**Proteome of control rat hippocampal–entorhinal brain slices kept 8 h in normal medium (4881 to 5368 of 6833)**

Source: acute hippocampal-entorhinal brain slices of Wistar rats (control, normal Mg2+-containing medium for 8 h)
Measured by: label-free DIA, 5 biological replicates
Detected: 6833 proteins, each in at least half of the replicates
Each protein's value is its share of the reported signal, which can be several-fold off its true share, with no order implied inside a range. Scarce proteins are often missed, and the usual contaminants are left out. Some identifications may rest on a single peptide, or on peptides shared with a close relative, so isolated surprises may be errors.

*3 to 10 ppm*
gene,protein_name
A0A0G2JVX1,L1 transposable element
A0A1B0GWY3,Translocase of outer mitochondrial membrane 5
A0A8I5XVT7,F-box and leucine-rich repeat protein 18
A0A8I5ZJ57,FACT complex subunit
A0A8I5ZKD4,NHL repeat-containing 3
A0A8I5ZQQ9,"Adenylate kinase 2, mitochondrial"
A0A8I5ZTL9,"Neurexophilin and PC-esterase domain family, member 5 like 2"
A0A8I6A030,Cyclin-dependent kinase 2-associated protein 1
A0A8I6A6N4,Zinc ribbon domain-containing 2
A0A8I6A9K0,WD_REPEATS_REGION domain-containing protein
A0A8I6AFY4,Nuclear factor 1
A0A8I6ALF3,"Family with sequence similarity 117, member B"
A0A8I6AQL1,Integrin beta
A0A8I6AU21,Coiled-coil domain-containing 28A
A0A8I6GIQ1,Transmembrane protein 50A
A0A8J8YNE4,MICOS complex subunit
A1A5S4,"Selenide, water dikinase"
Aar2,Protein AAR2 homolog
Abcb9,ABC-type oligopeptide transporter ABCB9
Abcf2,ATP-binding cassette subfamily F member 2
Abhd1,Protein ABHD1
Abhd17c,Alpha/beta hydrolase domain-containing protein 17C
Ablim3,"Actin-binding LIM protein family, member 3"
Abtb3,BTB domain containing 11
Acap3,"Arf-GAP with coiled-coil, ANK repeat and PH domain-containing protein"
Accs,Accs protein
Acsl5,Long-chain-fatty-acid--CoA ligase 5
Adck1,AarF domain-containing kinase 1
Aftph,Aftiphilin
Aif1,Allograft inflammatory factor 1
Aig1,Androgen-induced 1
Akr1e2,"1,5-anhydro-D-fructose reductase"
Aldh1a1,Aldehyde dehydrogenase 1A1
Alg8,"Alpha-1,3-glucosyltransferase"
Alg9,Mannosyltransferase
Alkbh6,AlkB homolog 6
Alpl,"Alkaline phosphatase, tissue-nonspecific isozyme"
Amdhd2,N-acetylglucosamine-6-phosphate deacetylase
Amigo1,Amphoterin-induced protein 1
Amz2,Archaemetzincin-2
Anapc7,Anaphase promoting complex subunit 7 (Predicted)
Ankib1,RBR-type E3 ubiquitin transferase
Ankrd29,Ankyrin repeat domain 29
Apaf1,Apoptotic protease-activating factor 1
Apba2,Amyloid-beta A4 precursor protein-binding family A member 2
Arap1,"ArfGAP with RhoGAP domain, ankyrin repeat and PH domain 1"
Arfgap3,ADP-ribosylation factor GTPase-activating protein 3
Arfip1,Arfaptin-1
Arhgap10,Rho GTPase-activating protein 10
Arhgef6,Rho guanine nucleotide exchange factor 6
Arid1b,AT-rich interaction domain 1B
Arl10,ADP-ribosylation factor-like GTPase 10
Arln,Sarcoplasmic/endoplasmic reticulum calcium ATPase regulator ARLN
Asah2,Neutral ceramidase
Asph,Aspartate-beta-hydroxylase
Astn2,Astrotactin 2
Ate1,Arginyl-tRNA--protein transferase 1
Atl3,Atlastin-3
B0BN47,Glutathione S-transferase
B0K013,Chchd8 protein
B0K034,D-aminoacyl-tRNA deacylase
B2m,Beta-2-microglobulin
B2RYM8,"Family with sequence similarity 210, member B"
B2RYV0,"DnaJ (Hsp40) homolog, subfamily C, member 30"
B3DMA5,CCR4-NOT transcription complex subunit 7
B3gat3,Galactosylgalactosylxylosylprotein 3-beta-glucuronosyltransferase
B4gat1,"Beta-1,4-glucuronyltransferase 1"
B5DF74,Oxysterol-binding protein
Bid,BH3-interacting domain death agonist
Bnip3l,Bnip3l protein
Bok,Bcl-2-related ovarian killer protein
Bscl2,Seipin
C10h17orf75,Similar to Protein Njmu-R1
C1h11orf58,Small acidic protein
Cacna1i,Voltage-dependent T-type calcium channel subunit alpha-1I
Caly,Neuron-specific vesicular protein calcyon
Camk2n2,Calcium/calmodulin-dependent protein kinase II inhibitor 2
Capg,Macrophage-capping protein
Car10,Carbonic anhydrase-related protein 10
Cbx5,Cbx5 protein
Cc2d1b,Coiled-coil and C2 domain-containing protein 1B
Cc2d2b,Coiled-coil and C2 domain-containing 2B
Ccdc186,Coiled-coil domain containing 186
Ccdc43,Coiled-coil domain-containing protein 43
Ccdc50,Coiled-coil domain-containing protein 50
Ccdc90b,"Coiled-coil domain-containing protein 90B, mitochondrial"
Cd2bp2,"CD2 antigen (Cytoplasmic tail) binding protein 2 (Predicted), isoform CRA_a"
Cdh4,Cadherin-4
Cdh6,Cadherin-6
Cdk5r2,Cyclin-dependent kinase 5 activator
Cfdp1,Craniofacial development protein 1
Clcc1,Chloride channel CLIC-like protein 1
Clns1a,Methylosome subunit pICln
Cnbp,CCHC-type zinc finger nucleic acid binding protein
Cnep1r1,Nuclear envelope phosphatase-regulatory subunit 1
Cnih3,Protein cornichon homolog 3
Cnot4,"CCR4-NOT transcription complex, subunit 4"
Cnst,"Consortin, connexin sorting protein"
Coa7,Cytochrome c oxidase assembly factor 7
Cog5,Conserved oligomeric Golgi complex subunit 5
Commd8,"COMM domain containing 8 (Predicted), isoform CRA_a"
Cox11,Cytochrome c oxidase copper chaperone COX11
Cox20,"Cytochrome c oxidase assembly protein COX20, mitochondrial"
Cp,Ceruloplasmin
Cpsf3,Cleavage and polyadenylation-specific factor 3
Cstf1,Cleavage stimulation factor subunit 1
Ctc1,CST complex subunit CTC1
Ctdnep1,CTD nuclear envelope phosphatase 1
Ctnnbl1,Beta-catenin-like protein 1
Ctss,Cathepsin S
Ctu2,Cytoplasmic tRNA 2-thiolation protein 2
Cul9,Cullin 9
Cyb5d2,Neuferricin
D3ZCS3,Poly(rC)-binding protein 4
D3ZV91,Trans-L-3-hydroxyproline dehydratase
Daglb,Diacylglycerol lipase-beta
Ddc,Aromatic-L-amino-acid decarboxylase
Ddn,Dendrin
Ddx23,RNA helicase
Dennd4b,DENN domain-containing 4B
Dennd6b,DENN domain-containing 6B
Dgat1,Diacylglycerol O-acyltransferase 1
Dgkd,Diacylglycerol kinase
Dhrs11,Dehydrogenase/reductase 11
Dhrs2,Dehydrogenase/reductase 2
Disp2,Dispatched RND transporter family member 2
Dkk3,Dickkopf WNT-signaling pathway inhibitor 3
Dnajc27,DnaJ homolog subfamily C member 27
Dner,Delta/notch-like EGF repeat-containing
Dolk,Dolichol kinase
Dolpp1,Dolichyldiphosphatase
Dpagt1,UDP-N-acetylglucosamine--dolichyl-phosphate N-acetylglucosaminephosphotransferase
Dph2,2-(3-amino-3-carboxypropyl)histidine synthase subunit 2
Drap1,Dr1-associated corepressor
Dusp23,Dual-specificity phosphatase 23
Dzip3,RING-type E3 ubiquitin transferase
Edil3,EGF-like repeats and discoidin domains 3
Ednrb,Endothelin receptor type B
Eif2ak2,"Interferon-induced, double-stranded RNA-activated protein kinase"
Elapor2,Endosome-lysosome-associated apoptosis and autophagy regulator family member 2
Elp4,Elongator complex protein 4
Elp5,Elongator complex protein 5
Elp6,Elongator complex protein 6
Eml6,EMAP-like 6
Entpd1,Ectonucleoside triphosphate diphosphohydrolase 1
Entpd3,Ectonucleoside triphosphate diphosphohydrolase 3
Entpd6,Ectonucleoside triphosphate diphosphohydrolase 6
Epb41l4b,Band 4.1-like protein 4B
Erbin,Erbb2-interacting protein
Eva1a,"Eva-1 homolog A, regulator of programmed cell death"
F1LN21,Protocadherin beta 9
Fam20b,"FAM20B, glycosaminoglycan xylosylkinase"
Fastkd2,"FAST kinase domain-containing protein 2, mitochondrial"
Fbll1,Fibrillarin-like 1
Fbxo27,F-box protein 27
Fbxo42,F-box protein 42
Fdx1,"Adrenodoxin, mitochondrial"
Fermt3,FERM domain-containing kindlin 3
Fhip1b,FHF complex subunit HOOK-interacting protein 1B
Fhip2a,FHF complex subunit HOOK-interacting protein 2A
Fhl2,Four and a half LIM domains protein 2
Fmnl1,Formin-like 1
Fn1,Fibronectin
Foxred1,FAD-dependent oxidoreductase domain-containing 1
Frg1,FSHD region gene 1
Fuom,Fucose mutarotase
Gab1,GRB2-associated-binding protein 1
Gabarap,Gamma-aminobutyric acid receptor-associated protein
Gabra4,Gamma-aminobutyric acid receptor subunit alpha-4
Gabra5,Gamma-aminobutyric acid receptor subunit alpha-5
Gabrd,Gamma-aminobutyric acid receptor subunit delta
Galk2,N-acetylgalactosamine kinase
Galnt16,Polypeptide N-acetylgalactosaminyltransferase
Galnt17,Polypeptide N-acetylgalactosaminyltransferase
Gan,Gigaxonin
Ganc,"Glucosidase, alpha"
Gdap2,Ganglioside-induced differentiation-associated-protein 2
Gdpd5,Glycerophosphodiester phosphodiesterase domain-containing 5
Ghdc,GH3 domain-containing
Gkap1,G kinase-anchoring protein 1
Glt1d1,Glycosyltransferase 1 domain-containing 1
Glyr1,Cytokine-like nuclear factor N-PAC
Golgb1,"Golgi autoantigen, golgin subfamily b, macrogolgin 1, isoform CRA_c"
Golph3,Golgi phosphoprotein 3
Gorasp1,Golgi reassembly-stacking protein 1
Gpr155,G protein-coupled receptor 155
Gpr17,Uracil nucleotide/cysteinyl leukotriene receptor
Gprasp1,G-protein coupled receptor-associated sorting protein 1
Grid1,"Glutamate receptor ionotropic, delta-1"
Grik5,"Glutamate receptor ionotropic, kainate 5"
Grin3a,"Glutamate receptor ionotropic, NMDA 3A"
Gspt2,G1 to S phase transition 2
Gtdc1,tRNA-queuosine alpha-mannosyltransferase
Gtf3c5,General transcription factor IIIC subunit 5
Hbe1,Epsilon 1 globin
Hdac4,Histone deacetylase 4
Hdac5,Histone deacetylase
Heatr1,HEAT repeat-containing protein 1
Heatr5b,HEAT repeat-containing 5B
Hebp2,"Heme binding protein 2 (Predicted), isoform CRA_b"
Hikeshi,Protein Hikeshi
Hmgn5,High mobility group nucleosome-binding domain-containing protein 5
Hs1bp3,HCLS1-binding protein 3
Hscb,HscB mitochondrial iron-sulfur cluster co-chaperone
Icam2,Intercellular adhesion molecule 2
ifitm3,Interferon-induced transmembrane protein 3
Ift22,Intraflagellar transport protein 22 homolog
Igf1r,Insulin-like growth factor 1 receptor
Igsf9b,Protein turtle homolog B
Ilk,Scaffold protein ILK
Ints8,Integrator complex subunit 8
Ipo8,Importin 8
Isoc2,Isochorismatase domain-containing protein 2
Itga7,Integrin alpha-7
Itpr2,"Inositol 1,4,5-trisphosphate receptor"
Ivns1abp,Influenza virus NS1A binding protein
Jakmip1,Janus kinase and microtubule-interacting protein 1
Jakmip3,Janus kinase and microtubule-interacting protein 3
Jpt2,Jupiter microtubule associated homolog 2
Kcna6,Potassium voltage-gated channel subfamily A member 6
Kcnb1,Potassium voltage-gated channel subfamily B member 1
Kcnf1,Voltage-gated potassium channel regulatory subunit KCNF1
Kcnip3,Calsenilin
Kcnma,Calcium-activated potassium channel alpha subunit
Kiaa0930,Similar to CG9646-PA
Kif13b,Kinesin family member 13B
Kif3c,Kinesin-like protein KIF3C
Kifc2,Kinesin-like protein
Klhl26,"Kelch-like 26 (Drosophila) (Predicted), isoform CRA_d"
Kxd1,KxDL motif-containing protein 1
Lancl3,LanC lantibiotic synthetase component C-like 3 (bacterial)
Lars2,Leucine--tRNA ligase
Las1l,LAS1-like (S. cerevisiae)
Ldah,Lipid droplet-associated hydrolase
Lgals3bp,Galectin-3-binding protein
Lgals9,Galectin-9
Lgmn,Legumain
Lima1,LIM domain and actin-binding protein 1
Lims1,LIM and senescent cell antigen-like-containing domain protein
Lims2,LIM and senescent cell antigen-like-containing domain protein
Lrfn2,Leucine-rich repeat and fibronectin type-III domain-containing protein 2
Lrrc4,Leucine-rich repeat-containing protein 4
Lrrfip2,Leucine-rich repeat flightless-interacting protein 2
Lrrtm3,Leucine-rich repeat transmembrane neuronal protein 3
Lsm14b,LSM family member 14B
Luc7l1,LUC7-like
Luzp1,Leucine zipper protein 1
Lyrm1,LYR motif-containing protein 1
Lzts3,Leucine zipper putative tumor suppressor 3
M0RB91,Queuine tRNA-ribosyltransferase accessory subunit 2
Maged2,MAGE family member D2
Magi3,"Membrane-associated guanylate kinase, WW and PDZ domain-containing protein 3"
Magoh,Protein mago nashi homolog
Magt1,Dolichyl-diphosphooligosaccharide--protein glycosyltransferase subunit MAGT1
Map3k20,Mitogen-activated protein kinase kinase kinase 20
Map4k5,Mitogen-activated protein kinase kinase kinase kinase 5
Mbd3,Mbd3 protein
Megf9,"EGF-like-domain, multiple 5 (Predicted)"
Mfge8,Lactadherin
Mib2,E3 ubiquitin-protein ligase MIB2
Miga1,Mitoguardin 1
Mindy1,Ubiquitin carboxyl-terminal hydrolase MINDY-1
Minpp1,Multiple inositol polyphosphate phosphatase 1
Mios,Meiosis regulator for oocyte development
Mkrn2,E3 ubiquitin-protein ligase makorin-2
Mpdz,Multiple PDZ domain protein
Mrpl17,Large ribosomal subunit protein bL17m
Mrpl27,Mitochondrial ribosomal protein L27
Mrpl32,Mitochondrial ribosomal protein L32
Mrpl34,"39S ribosomal protein L34, mitochondrial"
Mrpl40,Large ribosomal subunit protein mL40
Mrpl46,Large ribosomal subunit protein mL46
Mrps15,Small ribosomal subunit protein uS15m
Mrps18a,Mitochondrial ribosomal protein S18A
Mrrf,"Ribosome-recycling factor, mitochondrial"
Msrb2,"Methionine-R-sulfoxide reductase B2, mitochondrial"
Mtpap,Mitochondrial poly(A) polymerase
Mtrex,Mtr4 exosome RNA helicase
Mustn1,Musculoskeletal embryonic nuclear protein 1
Myadml2,Myeloid-associated differentiation marker-like protein 2
Myo1c,Unconventional myosin-Ic
Myo1e,Unconventional myosin-Ie
Naa10,N-terminal amino-acid N(alpha)-acetyltransferase NatA
Naa20,"N(alpha)-acetyltransferase 20, NatB catalytic subunit"
Nanp,N-acylneuraminate-9-phosphatase
Ncbp2,Nuclear cap-binding protein subunit 2
Ncoa7,Nuclear receptor coactivator 7
Ndor1,NADPH-dependent diflavin oxidoreductase 1
Nek9,NIMA-related kinase 9
Neto2,Neuropilin and tolloid-like protein 2
Nfia,Nuclear factor 1 A-type
Ngb,Neuroglobin
Ngly1,Peptide-N(4)-(N-acetyl-beta-glucosaminyl)asparagine amidase
Nif3l1,NIF3-like protein 1
Nprl3,GATOR complex protein NPRL3
Nrp2,Neuropilin-2
Nubp2,Cytosolic Fe-S cluster assembly factor NUBP2
Nudt14,Nudix (Nucleoside diphosphate linked moiety X)-type motif 14 (Predicted)
Nudt18,8-oxo-dGDP phosphatase NUDT18
Numa1,Nuclear mitotic apparatus protein 1
Nup107,Nuclear pore complex protein Nup107
Nup205,Nucleoporin 205
Nup35,Nucleoporin NUP35
Nup50,Nuclear pore complex protein Nup50
Nup98,Nuclear pore complex protein Nup98-Nup96
Nxph1,Neurexophilin-1
Ogfrl1,Opioid growth factor receptor-like protein 1
Ophn1,Oligophrenin-1
Otud7a,Ubiquitinyl hydrolase 1
Otulin,Ubiquitinyl hydrolase 1
P2ry12,P2Y purinoceptor 12
P4ha1,Prolyl 4-hydroxylase subunit alpha-1
P4htm,"Prolyl 4-hydroxylase, transmembrane"
Pacc1,Proton-activated chloride channel
Panx1,Pannexin-1
Pard6a,Partitioning defective 6 homolog alpha
Parl,"Presenilin-associated rhomboid-like protein, mitochondrial"
Patl1,Protein PAT1 homolog 1
Pcbd2,4a-hydroxytetrahydrobiopterin dehydratase
Pcdh19,Protocadherin 19
Pcdha4,Protocadherin alpha-4
Pcna,Proliferating cell nuclear antigen
Pdcd2l,Programmed cell death 2-like
Pdcd4,Programmed cell death protein 4
Pdf,Peptide deformylase
Pdlim7,PDZ and LIM domain protein 7
Pdp2,"[Pyruvate dehydrogenase [acetyl-transferring]]-phosphatase 2, mitochondrial"
Pfn3,Profilin-3
Phkg2,"Phosphorylase b kinase gamma catalytic chain, liver/testis isoform"
Phlpp2,PH domain and leucine-rich repeat protein phosphatase 2
Phospho1,Phosphoethanolamine/phosphocholine phosphatase 1
Piezo2,Piezo-type mechanosensitive ion channel component
Pih1d1,PIH1 domain-containing protein 1
Pik3cb,"Phosphatidylinositol 4,5-bisphosphate 3-kinase catalytic subunit beta isoform"
Pja2,E3 ubiquitin-protein ligase Praja-2
Pkig,cAMP-dependent protein kinase inhibitor gamma
Pld1,Phospholipase D1
Plekhb1,Pleckstrin homology domain-containing family B member 1
Plin4,Perilipin 4
Plxna3,Plexin-A3
Podxl2,Podocalyxin-like 2
Poglut1,Protein O-glucosyltransferase 1
Polr2g,DNA-directed RNA polymerase II subunit RPB7
Ppil1,Peptidyl-prolyl cis-trans isomerase
Ppp2r2d,Serine/threonine-protein phosphatase 2A 55 kDa regulatory subunit B delta isoform
Prcp,Prolylcarboxypeptidase
Prkcz,Protein kinase C zeta type
Prkg2,cGMP-dependent protein kinase 2
Prkn,E3 ubiquitin-protein ligase parkin
Prpf3,U4/U6 small nuclear ribonucleoprotein Prp3
Prpf38a,Pre-mRNA-splicing factor 38A
Prpf6,Pre-mRNA-processing factor 6
Prtfdc1,Phosphoribosyl transferase domain-containing 1
Psmg1,Proteasome assembly chaperone 1
Ptbp3,Polypyrimidine tract-binding protein 3
Ptk7,Protein tyrosine kinase 7
Ptprt,Protein-tyrosine-phosphatase
Pts,6-pyruvoyl tetrahydrobiopterin synthase
Pum2,Pumilio RNA-binding family member 2
Q04101,Protein phosphatase-1b
Q3MID4,"Carbohydrate kinase-like, isoform CRA_b"
Q3V5X8,Endonuclease
Q5U2T5,StAR-related lipid transfer protein 3
Q66H46,
Q7TQ24,
Q80XA7,Na+/Ca2+ exchanger NCX1 isoform NCX1.14
Q99MI8,Alpha actinin 4
Q99MJ8,Centrin 1
Qrsl1,"Glutamyl-tRNA(Gln) amidotransferase subunit A, mitochondrial"
Qtrt1,Queuine tRNA-ribosyltransferase catalytic subunit 1
Rabl2,"RAB, member of RAS oncogene family-like 2"
Ralyl,RALY RNA-binding protein-like
Rapgef1,Rap guanine nucleotide exchange factor 1
Rars2,Arginine--tRNA ligase
Rasgrp2,RAS guanyl-releasing protein 2
Rbks,Ribokinase
Rbl2,Retinoblastoma-like protein 2
Rbsn,"Rabenosyn, RAB effector"
Rce1,CAAX prenyl protease 2
Rem2,GTP-binding protein REM 2
Retsat,"All-trans-retinol 13,14-reductase"
Rgs10,Regulator of G-protein signaling 10
Rgs19,Regulator of G-protein signaling 19
Rgs8,Regulator of G-protein signaling 8
Ric8b,Chaperone Ric-8B
Rims2,Regulating synaptic membrane exocytosis protein 2
Rlc-a,Myosin regulatory light chain RLC-A
Rnf13,E3 ubiquitin-protein ligase RNF13
Rnf41,E3 ubiquitin-protein ligase NRDP1
Robo1,Roundabout homolog 1
Rpap3,RNA polymerase II-associated protein 3
Rpp14,Ribonuclease P 14 subunit
Rprd1b,Regulation of nuclear pre-mRNA domain-containing protein
Rtf1,"Rtf1, Paf1/RNA polymerase II complex component, homolog (S. cerevisiae)"
Sbf2,SET-binding factor 2
Scpep1,Retinoid-inducible serine carboxypeptidase
Senp8,Sentrin-specific protease 8
Serpine2,Glia-derived nexin
Sgpp1,Sphingosine-1-phosphate phosphatase 1
Sh2d3c,SH2 domain containing 3C (Predicted)
Siae,Sialate O-acetylesterase
Slc1a1,Excitatory amino acid transporter 3
Slc25a16,Solute carrier family 25 member 16
Slc25a32,Solute carrier family 25 member 32
Slc30a5,Zinc transporter
Slc39a6,Zinc transporter ZIP6
Smim18,Small integral membrane protein 18
Smyd3,SET and MYND domain-containing 3
Snap23,Synaptosomal-associated protein 23
Sntb2,"Syntrophin, beta 2"
Snx15,Sorting nexin-15
Snx18,Sorting nexin
Snx24,Sorting nexin-24
Sorbs1,Sorbin and SH3 domain-containing protein 1
Spag1,Sperm-associated antigen 1
Spata2,Spermatogenesis-associated protein 2
Sqle,Squalene monooxygenase
Srd5a3,Polyprenal reductase
Srp14,Signal recognition particle 14 kDa protein
Srpra,Signal recognition particle receptor ('docking protein')
Sstr2,Somatostatin receptor type 2
Steap3,Metalloreductase STEAP3
Supt4h1,Transcription elongation factor SPT4
Swap70,Switching B-cell complex subunit SWAP70
Syt6,Synaptotagmin-6
Sytl2,Synaptotagmin-like 2
Syvn1,RING-type E3 ubiquitin transferase
Tbc1d10a,"TBC1 domain family, member 10a"
Tbc1d5,"TBC1 domain family, member 5"
Tex2,Testis expressed gene 2
Thg1l,Probable tRNA(His) guanylyltransferase
Tlcd1,TLC domain-containing protein 1
Tm2d2,TM2 domain-containing protein 2
Tmem126b,"Complex I assembly factor TMEM126B, mitochondrial"
Tmem143,Transmembrane protein 143
Tmem151a,Transmembrane protein 151A
Tmem181,Transmembrane protein 181
Tmem87b,Transmembrane protein 87B
Tmub1,Transmembrane and ubiquitin-like domain-containing protein 1
Tnfaip8l3,TNF alpha-induced protein 8-like 3
Top3b,DNA topoisomerase
Tp53rkb,Non-specific serine/threonine protein kinase
Tpgs1,Tubulin polyglutamylase complex subunit 1
Tprkb,EKC/KEOPS complex subunit Tprkb
Traf2,TNF receptor-associated factor
Trmt10c,tRNA methyltransferase 10 homolog C
Tsc22d4,TSC22 domain family protein 4
Tspan13,Tetraspanin-13
Tubg2,Tubulin gamma chain
Tubgcp6,"Tubulin, gamma complex-associated protein 6"
Uap1l1,UDP-N-acetylglucosamine pyrophosphorylase 1-like 1
Uba52,Ubiquitin-ribosomal protein eL40 fusion protein
Ubac2,UBA domain-containing 2
Ube2a,Ubiquitin-conjugating enzyme E2A
Ube2e1,Ubiquitin-conjugating enzyme E2E 1
Ubtf,Nucleolar transcription factor 1
Ufsp2,Ufm1-specific protease 2
Unc45a,Protein unc-45 homolog A
Unk,Unk zinc finger
Upp1,Uridine phosphorylase
Uprt,Uracil phosphoribosyltransferase homolog
Use1,Vesicle transport protein USE1
Usp12l1,Similar to ubiquitin specific protease 12
Usp39,"Ubiquitin specific protease 39 (Predicted), isoform CRA_b"
Usp8,Ubiquitin specific protease 8 (Predicted)
Vash1,Vasohibin 1
Vezt,Vezatin
Vldlr,Very low-density lipoprotein receptor
Vps13d,Vacuolar protein sorting 13 homolog D
Vps26c,VPS26 endosomal protein sorting factor C
Vps37c,VPS37C subunit of ESCRT-I
Vwa5al1,Similar to RIKEN cDNA 5830475I06
Wars2,Tryptophan--tRNA ligase
Wasf2,Wiskott-Aldrich syndrome protein family member
Washc3,WASH complex subunit 3
Wdr18,WD repeat-containing protein 18
Wdr24,GATOR complex protein WDR24
Xdh,Xanthine dehydrogenase/oxidase
Xrn2,5'-3' exoribonuclease
Ybx1,Y-box-binding protein 1
Yod1,Ubiquitin thioesterase OTU1
Yrdc,Threonylcarbamoyl-AMP synthase
Zfp330,Zinc finger protein 330
Zfp512,Zinc finger protein 512
Zftraf1,Zinc finger TRAF-type-containing protein 1
Zmat2,Histidine--tRNA ligase
Znrf2,Zinc and ring finger 2
Zw10,Centromere/kinetochore protein zw10 homolog